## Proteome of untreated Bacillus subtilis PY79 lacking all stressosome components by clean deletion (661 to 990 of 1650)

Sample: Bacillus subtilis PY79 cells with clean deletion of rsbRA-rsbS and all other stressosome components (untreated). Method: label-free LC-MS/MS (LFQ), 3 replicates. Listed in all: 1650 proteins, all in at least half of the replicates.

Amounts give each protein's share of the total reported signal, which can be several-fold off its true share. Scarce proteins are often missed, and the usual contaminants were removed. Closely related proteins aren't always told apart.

Uncharacterized ABC transporter substrate-binding lipoprotein YvrC (yvrC) [O34805]: 120 ppm; Aminomethyltransferase (gcvT) [P54378]: 120 ppm; UDP-N-acetylglucosamine 2-epimerase (mnaA) [P39131]: 120 ppm; HTH-type transcriptional repressor GlcR (glcR) [P94591]: 120 ppm; Lactate utilization protein A (lutA) [O07020]: 120 ppm; Penicillin-binding protein 2A (pbpA) [P54488]: 120 ppm; Diaminopimelate decarboxylase (lysA) [P23630]: 120 ppm; Adenine deaminase (adeC) [P39761]: 120 ppm; ATP-dependent RecD2 DNA helicase (recD2) [O34481]: 120 ppm; DNA polymerase III PolC-type (polC) [P13267]: 120 ppm; Chromosomal replication initiator protein DnaA (dnaA) [P05648]: 120 ppm; Manganese efflux system protein MneP (mneP) [C0SP78]: 120 ppm; Isoprenyl transferase (uppS) [O31751]: 120 ppm; Ribosome hibernation promotion factor (yvyD) [P28368]: 120 ppm; Glutamate synthase [NADPH] large chain (gltA) [P39812]: 120 ppm; Putative pyruvate, phosphate dikinase regulatory protein (yqfL) [P54470]: 120 ppm; Dimodular nonribosomal peptide synthase (dhbF) [P45745]: 120 ppm; Putative carbonic anhydrase YtiB (ytiB) [O34872]: 120 ppm; Putative cysteine desulfurase IscS 1 (iscS1) [O34599]: 120 ppm; TPR repeat-containing protein YpiA (ypiA) [P54389]: 120 ppm; FMN-dependent NADH:quinone oxidoreductase 2 (azoR2) [O32224]: 120 ppm; Polyketide synthase PksJ (pksJ) [P40806]: 120 ppm.
tRNA 5-hydroxyuridine methyltransferase (trmR) [O32036]: 120 ppm; Ribosomal protein L11 methyltransferase (prmA) [P54460]: 120 ppm; Sensor histidine kinase ResE (resE) [P35164]: 120 ppm; UPF0358 protein YlaN (ylaN) [O07638]: 120 ppm; Nucleoid occlusion protein (noc) [P37524]: 120 ppm; Probable N-acetyl-alpha-D-glucosaminyl L-malate deacetylase 2 (bshB2) [O31857]: 110 ppm; General stress protein 20U (dps) [P80879]: 110 ppm; Uncharacterized protein YnbB (ynbB) [P94479]: 110 ppm; General stress protein Ctc (ctc) [P14194]: 110 ppm; Cell wall-binding protein YocH (yocH) [O34669]: 110 ppm; Cyclic di-AMP receptor A (darA) [P37538]: 110 ppm; Putative dipeptidase YtjP (ytjP) [O34944]: 110 ppm; Putative aminopeptidase YtoP (ytoP) [O34924]: 110 ppm; Ribosome biogenesis GTPase A (rbgA) [O31743]: 110 ppm; Zinc-specific metallo-regulatory protein (zur) [P54479]: 110 ppm; Putative cysteine ligase BshC (bshC) [P55342]: 110 ppm; Dihydropteroate synthase (sul) [P28822]: 110 ppm; HPr kinase/phosphorylase (hprK) [O34483]: 110 ppm; Uncharacterized protein YbfN (ybfN) [O31454]: 110 ppm; Probable L-serine dehydratase, beta chain (sdaAB) [O34635]: 110 ppm; Surfactin synthase thioesterase subunit (srfAD) [Q08788]: 110 ppm; GTP cyclohydrolase 1 type 2 homolog (yqfO) [P54472]: 110 ppm.
2-succinyl-5-enolpyruvyl-6-hydroxy-3-cyclohexene-1-carboxylate synthase (menD) [P23970]: 110 ppm; Toxin YeeF (yeeF) [O31506]: 110 ppm; Uncharacterized ABC transporter ATP-binding protein YfmR (yfmR) [O06476]: 110 ppm; Uncharacterized protein YqaP (yqaP) [P45913]: 110 ppm; Methylglyoxal synthase (mgsA) [P42980]: 110 ppm; Uncharacterized UDP-glucosyltransferase YdhE (ydhE) [O05496]: 110 ppm; Probable tRNA sulfurtransferase (thiI) [O34595]: 110 ppm; Major biofilm matrix component (tasA) [P54507]: 110 ppm; Protein-arginine-phosphatase (ywlE) [P39155]: 110 ppm; RNA-binding protein Hfq (hfq) [O31796]: 110 ppm; Cytidine deaminase (cdd) [P19079]: 110 ppm; Octanoyltransferase LipM (lipM) [P54511]: 110 ppm; Putative efflux system component YhbJ (yhbJ) [O31593]: 110 ppm; 4-hydroxy-3-methylbut-2-enyl diphosphate reductase (ispH) [P54473]: 110 ppm; Uncharacterized protein YqkB (yqkB) [P54565]: 100 ppm; Uncharacterized membrane protein YrrS (yrrS) [O32031]: 100 ppm; Phosphoserine aminotransferase (serC) [P80862]: 100 ppm; Fe(3+)-citrate import ATP-binding protein YfmF (yfmF) [O34510]: 100 ppm; Uncharacterized metal-dependent hydrolase YabD (yabD) [P37545]: 100 ppm; Uncharacterized HTH-type transcriptional regulator YkuM (ykuM) [O34827]: 100 ppm; Uncharacterized protein YlbN (ylbN) [O34445]: 100 ppm; Uroporphyrinogen decarboxylase (hemE) [P32395]: 100 ppm.
Cytochrome c-551 (cccB) [O34594]: 100 ppm; Formamidopyrimidine-DNA glycosylase (mutM) [O34403]: 100 ppm; NADPH dehydrogenase (namA) [P54550]: 100 ppm; Diacylglycerol kinase (dagK) [O31502]: 100 ppm; Septation ring formation regulator EzrA (ezrA) [O34894]: 100 ppm; Uncharacterized protein YneT (yneT) [Q45065]: 100 ppm; Ribonuclease R (rnr) [O32231]: 100 ppm; HTH-type transcriptional regulator MhqR (mhqR) [O31672]: 100 ppm; Methyl-accepting chemotaxis protein McpA (mcpA) [P39214]: 100 ppm; Uncharacterized protein YtmB (ytmB) [O34365]: 100 ppm; 23S rRNA (guanosine(2553)-2'-O)-methyltransferase RlmP (rlmP) [P94538]: 100 ppm; Uncharacterized protein YozO (yozO) [O31847]: 100 ppm; 1-phosphofructokinase (fruK) [O31714]: 100 ppm; Glycine betaine transport system permease protein OpuAB (opuAB) [P46921]: 100 ppm; Uncharacterized protein YdjI (ydjI) [O34789]: 99 ppm; tRNA threonylcarbamoyladenosine biosynthesis protein TsaE (tsaE) [O05515]: 99 ppm; 5-amino-6-(5-phospho-D-ribitylamino)uracil phosphatase YwtE (ywtE) [P96741]: 99 ppm; Uncharacterized ATP-dependent helicase YprA (yprA) [P50830]: 99 ppm; Ktr system potassium uptake protein C (ktrC) [P39760]: 99 ppm; Guanine/hypoxanthine permease PbuG (pbuG) [O34987]: 99 ppm; 1-deoxy-D-xylulose-5-phosphate synthase (dxs) [P54523]: 99 ppm; S-adenosylmethionine decarboxylase proenzyme (speH) [O34426]: 99 ppm.
Uncharacterized membrane protein YhaH (yhaH) [O07516]: 98 ppm; Uncharacterized ABC transporter ATP-binding protein YdbJ (ydbJ) [P96605]: 98 ppm; Transcriptional regulatory protein YvrH (yvrH) [P94504]: 98 ppm; HTH-type transcriptional regulator SinR (sinR) [P06533]: 98 ppm; Ketol-acid reductoisomerase (NADP(+)) (ilvC) [P37253]: 98 ppm; Deoxyadenosine/deoxycytidine kinase (dck) [P37529]: 97 ppm; Putative signal peptide peptidase SppA (sppA) [O34525]: 97 ppm; Transcription-repair-coupling factor (mfd) [P37474]: 97 ppm; Putative rRNA methyltransferase YqxC (yqxC) [P19672]: 97 ppm; Uncharacterized zinc protease YmfH (ymfH) [O31766]: 97 ppm; ADP-ribose pyrophosphatase (nudF) [P54570]: 96 ppm; Extracellular matrix regulatory protein B (remB) [P37525]: 96 ppm; Chromosome partition protein Smc (smc) [P51834]: 96 ppm; GMP reductase (guaC) [O05269]: 95 ppm; tRNA N6-adenosine threonylcarbamoyltransferase (tsaD) [O05518]: 95 ppm; Uncharacterized membrane protein YmfM (ymfM) [O31771]: 95 ppm; Flagellar assembly factor FliW (fliW) [P96503]: 95 ppm; Cell shape-determining protein MreBH (mreBH) [P39763]: 95 ppm; Uncharacterized protein YwbC (ywbC) [P39586]: 93 ppm; Uncharacterized protein YyzM (yyzM) [C0H3V8]: 93 ppm; 23S rRNA (uracil-C(5))-methyltransferase RlmCD (rlmCD) [O31503]: 93 ppm; Copper transport protein CutJ (cutJ) [C0SP95]: 93 ppm.
Stage V sporulation protein S (spoVS) [P45693]: 92 ppm; Teichoic acid translocation permease protein TagG (tagG) [P42953]: 92 ppm; Probable cytosol aminopeptidase (pepA) [O32106]: 92 ppm; Uncharacterized protein YpuI (ypuI) [P35156]: 92 ppm; L-lactate dehydrogenase (ldh) [P13714]: 92 ppm; Ribosomal RNA small subunit methyltransferase E (rsmE) [P54461]: 91 ppm; 2-hydroxymuconate tautomerase (ywhB) [P70994]: 91 ppm; Metalloregulation DNA-binding stress protein (mrgA) [P37960]: 91 ppm; Phosphoenolpyruvate carboxykinase (ATP) (pckA) [P54418]: 91 ppm; N-acetylmuramoyl-L-alanine amidase LytC (lytC) [Q02114]: 91 ppm; Lipoteichoic acid synthase 1 (ltaS1) [Q797B3]: 91 ppm; Uncharacterized protein YabN (yabN) [P37556]: 91 ppm; Succinate-semialdehyde dehydrogenase [NADP(+)] (gabD) [P94428]: 91 ppm; Protein DegV (degV) [P32436]: 91 ppm; Uncharacterized protein YloU (yloU) [O34318]: 91 ppm; DNA polymerase I (polA) [O34996]: 91 ppm; Organic hydroperoxide resistance protein OhrA (ohrA) [O34762]: 90 ppm; Probable ATP-dependent helicase YpvA (ypvA) [P50831]: 90 ppm; Isochorismatase (dhbB) [P45743]: 90 ppm; Aminodeoxychorismate synthase component 1 (pabB) [P28820]: 89 ppm; TPR repeat-containing protein YrrB (yrrB) [O34452]: 89 ppm; Uncharacterized transporter YutK (yutK) [O32115]: 89 ppm.
Riboflavin biosynthesis protein RibBA (ribBA) [P17620]: 89 ppm; Putative ATP-binding protein YdiF (ydiF) [O05519]: 88 ppm; Immunity protein YwqK (ywqK) [P96723]: 88 ppm; Uncharacterized protein YwdI (ywdI) [P39617]: 88 ppm; 1-pyrroline-5-carboxylate dehydrogenase 2 (putC) [P94391]: 88 ppm; Regulator of sigma-W protease RasP (rasP) [O31754]: 87 ppm; Uncharacterized protein YjjA (yjjA) [O34394]: 87 ppm; Putative rRNA methyltransferase YlbH (ylbH) [O34331]: 87 ppm; Uncharacterized protein YvzF (yvzF) [C0H3R3]: 87 ppm; ATP-dependent RNA helicase DbpA (dbpA) [P42305]: 87 ppm; Thymidylate kinase (tmk) [P37537]: 87 ppm; Citrate synthase 2 (citZ) [P39120]: 86 ppm; Carboxy-terminal processing protease CtpA (ctpA) [O34666]: 86 ppm; UDP-glucose 6-dehydrogenase YwqF (ywqF) [P96718]: 86 ppm; PhoH-like protein (phoH) [P46343]: 86 ppm; Immunity protein YezG (yezG) [C0H3X4]: 86 ppm; High-affinity zinc uptake system protein ZnuA (znuA) [O34966]: 85 ppm; Phosphopantetheine adenylyltransferase (coaD) [O34797]: 85 ppm; Uncharacterized lipoprotein YjhA (yjhA) [O34725]: 85 ppm; Glutamate 5-kinase 1 (proB) [P39820]: 85 ppm; Xanthine phosphoribosyltransferase (xpt) [P42085]: 85 ppm; Uncharacterized protein YpjQ (ypjQ) [P54173]: 85 ppm.
Heme-degrading monooxygenase HmoB (hmoB) [P38049]: 85 ppm; Extracellular matrix regulatory protein A (remA) [Q7WY72]: 84 ppm; Minor teichoic acid biosynthesis protein GgaB (ggaB) [P46918]: 84 ppm; UPF0354 protein YtpQ (ytpQ) [O34496]: 84 ppm; Type III pantothenate kinase (coaX) [P37564]: 84 ppm; DNA repair protein RecN (recN) [P17894]: 83 ppm; Uncharacterized protein YfhH (yfhH) [O31576]: 83 ppm; Protein LiaH (liaH) [O32201]: 83 ppm; Uncharacterized protein YpbS (ypbS) [P54160]: 83 ppm; UPF0435 protein YfkK (yfkK) [O35019]: 83 ppm; Alanine racemase 1 (alr1) [P10725]: 82 ppm; tRNA (guanine-N(1)-)-methyltransferase (trmD) [O31741]: 82 ppm; Uncharacterized beta-barrel protein YwiB (ywiB) [O07624]: 82 ppm; Monothiol bacilliredoxin BrxC (brxC) [P39914]: 82 ppm; Pyridoxal phosphate homeostasis protein (ylmE) [O31727]: 82 ppm; Putative aldehyde dehydrogenase DhaS (dhaS) [O34660]: 82 ppm; Putative aminotransferase YugH (yugH) [Q795M6]: 81 ppm; Uncharacterized membrane protein YvbJ (yvbJ) [O32247]: 81 ppm; Pyrophosphatase PpaX (ppaX) [Q9JMQ2]: 81 ppm; Betaine aldehyde dehydrogenase (gbsA) [P71016]: 81 ppm; NAD kinase 1 (ppnKA) [O31612]: 80 ppm; Glycerol-3-phosphate acyltransferase (plsY) [Q45064]: 80 ppm.
Adapter protein MecA 1 (mecA) [P37958]: 80 ppm; Heptaprenyl diphosphate synthase component 1 (hepS) [P31112]: 80 ppm; Putative acyl-CoA thioesterase YneP (yneP) [Q45061]: 80 ppm; SsrA-binding protein (smpB) [O32230]: 80 ppm; Benzaldehyde dehydrogenase YfmT (yfmT) [O06478]: 79 ppm; Uncharacterized oxidoreductase YqkF (yqkF) [P54569]: 79 ppm; Rqc2 homolog RqcH (rqcH) [O34693]: 79 ppm; Phosphatidylglycerol--prolipoprotein diacylglyceryl transferase (lgt) [O34752]: 79 ppm; ATP-dependent protease subunit ClpQ (clpQ) [P39070]: 79 ppm; Benzil reductase ((S)-benzoin forming) (yueD) [O32099]: 79 ppm; Cystathionine beta-lyase PatB (patB) [Q08432]: 79 ppm; Penicillin-binding protein 1F (pbpF) [P38050]: 78 ppm, seen in 2 of 3; TPR repeat-containing protein YvcD (yvcD) [O06968]: 78 ppm; Shikimate dehydrogenase (NADP(+)) (aroE) [P54374]: 78 ppm; Probable metallo-hydrolase YhfI (yhfI) [O07607]: 78 ppm; Putative membrane protein YdgH (ydgH) [P96706]: 78 ppm; Flagellar motor switch phosphatase FliY (fliY) [P24073]: 78 ppm; Putative ATP-dependent helicase YeeB (yeeB) [O34469]: 78 ppm; Threonine synthase (thrC) [P04990]: 77 ppm; Stage 0 sporulation protein J (spo0J) [P26497]: 77 ppm; Uncharacterized lipoprotein YcdA (ycdA) [O34538]: 77 ppm; Peptide methionine sulfoxide reductase MsrA (msrA) [P54154]: 77 ppm.
Glucosamine-6-phosphate deaminase 2 (gamA) [O31458]: 77 ppm; Teichoic acids export ATP-binding protein TagH (tagH) [P42954]: 76 ppm; Uncharacterized peptidase YqhT (yqhT) [P54518]: 76 ppm; Protein phosphatase PrpC (prpC) [O34779]: 76 ppm; Cyclic pyranopterin monophosphate synthase (moaC) [O05520]: 76 ppm; Negative transcriptional regulator PadR (padR) [P94443]: 76 ppm; Nucleotide-binding protein YvcJ (yvcJ) [O06973]: 76 ppm; Uncharacterized protein YtoQ (ytoQ) [O34305]: 75 ppm; Demethylmenaquinone methyltransferase (menG) [P31113]: 75 ppm; Uncharacterized carboxylesterase nap (nap) [P96688]: 75 ppm; Carboxypeptidase 1 (ypwA) [P50848]: 75 ppm; Bis(5'-nucleosyl)-tetraphosphatase, symmetrical (yqeK) [P54456]: 74 ppm; Multidrug resistance protein 3 (bmr3) [P96712]: 74 ppm; Uncharacterized protein YfjT (yfjT) [O35041]: 73 ppm; Uncharacterized protein YdcI (ydcI) [O31489]: 73 ppm; Uncharacterized protein YlbL (ylbL) [O34470]: 73 ppm; Glutamyl-tRNA reductase (hemA) [P16618]: 73 ppm; ComE operon protein 2 (comEB) [P32393]: 73 ppm; Endoribonuclease YloC (yloC) [O34441]: 73 ppm; L-cystine import ATP-binding protein TcyC (tcyC) [P39456]: 73 ppm; Uncharacterized HTH-type transcriptional regulator YpoP (ypoP) [P54182]: 73 ppm; Uncharacterized methyltransferase YbaJ (ybaJ) [P70976]: 73 ppm.
UDP-N-acetylglucosamine 1-carboxyvinyltransferase 2 (murAB) [P19670]: 73 ppm; Uncharacterized protein YbcI (ybcI) [O34380]: 72 ppm; Manganese transport system membrane protein MntC (mntC) [O35024]: 72 ppm; Sporulation initiation phosphotransferase F (spo0F) [P06628]: 72 ppm; Lipoteichoic acid synthase 2 (ltaS2) [O34952]: 72 ppm; tRNA threonylcarbamoyladenosine biosynthesis protein TsaB (tsaB) [O05516]: 71 ppm; Uncharacterized protein YaaL (yaaL) [P37533]: 71 ppm; NADH dehydrogenase-like protein YutJ (yutJ) [O32117]: 71 ppm; Putative protein YfkA (yfkA) [O34400]: 71 ppm; Putative phosphatase YhcW (yhcW) [P54607]: 71 ppm; Farnesyl diphosphate synthase (ispA) [P54383]: 70 ppm; Protein-arginine kinase (mcsB) [P37570]: 70 ppm; Arginine repressor (argR) [P17893]: 70 ppm; Endolytic murein transglycosylase (mltG) [O34758]: 70 ppm; Uncharacterized protein YtfP (ytfP) [Q795R8]: 70 ppm; Oxygen-independent coproporphyrinogen-III oxidase-like protein HemZ (hemZ) [Q796V8]: 70 ppm; Molybdopterin synthase catalytic subunit (moaE) [O31705]: 70 ppm; Deferrochelatase (efeB) [P39597]: 70 ppm; Uncharacterized isochorismatase family protein YrdC (yrdC) [O07081]: 70 ppm; Coenzyme A biosynthesis bifunctional protein CoaBC (coaBC) [O35033]: 70 ppm; Probable tartrate dehydrogenase/decarboxylase (ycsA) [P42958]: 69 ppm; Chemotaxis protein CheA (cheA) [P29072]: 69 ppm.
DNA integrity scanning protein DisA (disA) [P37573]: 69 ppm; Uncharacterized protein YxiF (yxiF) [P42298]: 69 ppm; Serine protease Do-like HtrB (htrB) [Q9R9I1]: 69 ppm; CDP-diacylglycerol--glycerol-3-phosphate 3-phosphatidyltransferase (pgsA) [P46322]: 68 ppm; N-acetylglucosamine-6-phosphate deacetylase (nagA) [O34450]: 68 ppm; Uncharacterized ABC transporter ATP-binding protein YhcH (yhcH) [P54592]: 68 ppm; Purine biosynthesis transcriptional repressor PurR (purR) [P37551]: 68 ppm; Stage 0 sporulation protein YaaT (yaaT) [P37541]: 68 ppm; Uncharacterized Nudix hydrolase YvcI (yvcI) [O06972]: 68 ppm; tRNA pseudouridine synthase B (truB) [P32732]: 68 ppm; DNA replication and repair protein RecF (recF) [P05651]: 68 ppm; GTP pyrophosphokinase YjbM (yjbM) [O31611]: 68 ppm; Large-conductance mechanosensitive channel (mscL) [P94585]: 68 ppm; Citrate synthase 1 (citA) [P39119]: 68 ppm; Polyisoprenyl-teichoic acid--peptidoglycan teichoic acid transferase TagU (tagU) [Q02115]: 67 ppm; Signal peptidase I S (sipS) [P28628]: 67 ppm; DNA polymerase/3'-5' exonuclease PolX (polX) [P94544]: 67 ppm; Putative endonuclease MutS2 (mutSB) [P94545]: 67 ppm; Uncharacterized HTH-type transcriptional regulator YdeS (ydeS) [P96676]: 67 ppm; Membrane protein NfeD1b (nfeD1) [P54465]: 67 ppm; Segregation and condensation protein B (scpB) [P35155]: 67 ppm; Uncharacterized protein YwpF (ywpF) [P94588]: 67 ppm.
Threonylcarbamoyl-AMP synthase (ywlC) [P39153]: 67 ppm; Histidinol-phosphate aminotransferase (hisC) [P17731]: 66 ppm; Replicative helicase loading/DNA remodeling protein DnaD (dnaD) [P39787]: 66 ppm; Putative phage-related protein YobO (yobO) [O34433]: 66 ppm; Isochorismate synthase DhbC (dhbC) [P45744]: 66 ppm; HPr-like protein Crh (crh) [O06976]: 66 ppm; Uncharacterized protein YhcB (yhcB) [P54586]: 66 ppm; Probable RNA methyltransferase YabB (yabB) [P37543]: 66 ppm; Uncharacterized ATPase YjoB (yjoB) [O34703]: 66 ppm; HTH-type transcriptional regulator GlnR (glnR) [P37582]: 65 ppm; Nicotinate-nucleotide adenylyltransferase (nadD) [P54455]: 65 ppm; Putative RNase YutE (yutE) [O32126]: 65 ppm; Uncharacterized protein YfhJ (yfhJ) [O31578]: 65 ppm; ESX secretion system protein YukB (yukB) [C0SPA7]: 65 ppm; Uncharacterized PIN and TRAM-domain containing protein YacL (yacL) [Q06754]: 65 ppm; Endoribonuclease EndoA (ndoA) [P96622]: 65 ppm; Heptaprenyl diphosphate synthase component 2 (hepT) [P31114]: 64 ppm; Dynamin-like protein A (dynA) [P54159]: 64 ppm; Toxin YwqJ (ywqJ) [P96722]: 64 ppm; Immunity protein YqcF (yqcF) [P45941]: 64 ppm; Sporulation initiation inhibitor protein Soj (soj) [P37522]: 63 ppm; Uncharacterized protein YpjD (ypjD) [P42979]: 63 ppm, seen in 2 of 3.
Ribosomal RNA small subunit methyltransferase I (rsmI) [P37544]: 63 ppm; Peptide methionine sulfoxide reductase MsrB (msrB) [P54155]: 63 ppm; Serine/threonine-protein kinase PrkC (prkC) [O34507]: 63 ppm; Uncharacterized protein YbfF (ybfF) [O31446]: 62 ppm; Thiamine-phosphate synthase (thiE) [P39594]: 62 ppm; GTPase HflX (hflX) [P94478]: 62 ppm; Penicillin-binding protein 4 (pbpD) [P40750]: 62 ppm; Uncharacterized RNA pseudouridine synthase YtzG (ytzG) [O32068]: 61 ppm; Uncharacterized protein YkzS (ykzS) [C0H405]: 61 ppm; Penicillin-binding protein 2B (pbpB) [Q07868]: 61 ppm; Deoxyguanosine kinase (dgk) [P37530]: 61 ppm; Choline dehydrogenase (gbsB) [P71017]: 61 ppm; Phosphoserine phosphatase (serB) [P94512]: 61 ppm; Recombination protein RecR (recR) [P24277]: 61 ppm; Uncharacterized protein YtqA (ytqA) [O35008]: 61 ppm; Uncharacterized protein YdjO (ydjO) [O34759]: 60 ppm; 3'-5' exonuclease DinG (dinG) [P54394]: 60 ppm; Uncharacterized protein YlaI (ylaI) [O07633]: 60 ppm, seen in 2 of 3; Inositol-1-monophosphatase (suhB) [Q45499]: 60 ppm; Protein-arginine kinase activator protein (mcsA) [P37569]: 60 ppm; Putative penicillin-binding protein PbpX (pbpX) [O31773]: 59 ppm; Iron-uptake system-binding protein (feuA) [P40409]: 59 ppm.
Putative efflux system component YknX (yknX) [O31710]: 59 ppm; Transcriptional regulatory protein MalR (malR) [O05251]: 59 ppm; Uncharacterized protein YpmS (ypmS) [P54179]: 59 ppm; IMPACT family member YvyE (yvyE) [P32437]: 59 ppm; Amidase enhancer (lytB) [Q02113]: 59 ppm; Putative HTH-type transcriptional regulator YvaV (yvaV) [C0SPB8]: 59 ppm; UPF0298 protein YlbG (ylbG) [O34658]: 59 ppm; Sensor histidine kinase WalK (walK) [Q45614]: 59 ppm; Uncharacterized protein YmcA (ymcA) [O31779]: 58 ppm; Uncharacterized protein YgxA (ygxA) [Q04385]: 58 ppm; Nucleoside permease NupC (nupC) [P39141]: 58 ppm; 2-amino-4-hydroxy-6-hydroxymethyldihydropteridine pyrophosphokinase (folK) [P29252]: 58 ppm; Molybdopterin molybdenumtransferase (moeA) [O31703]: 58 ppm; Regulatory protein YlbF (ylbF) [O34412]: 58 ppm; Electron transfer flavoprotein subunit beta (etfB) [P94550]: 58 ppm; Phage-like element PBSX protein XkdK (xkdK) [P54331]: 58 ppm; Probable flavodoxin 2 (ykuP) [O34589]: 58 ppm; Flotillin-like protein FloT (floT) [O32076]: 58 ppm; Protoheme IX farnesyltransferase 2 (ctaB2) [P24009]: 58 ppm; Chemotaxis protein CheV (cheV) [P37599]: 58 ppm; Probable metallophosphoesterase YsnB (ysnB) [P94559]: 58 ppm; Glucokinase (glcK) [P54495]: 57 ppm.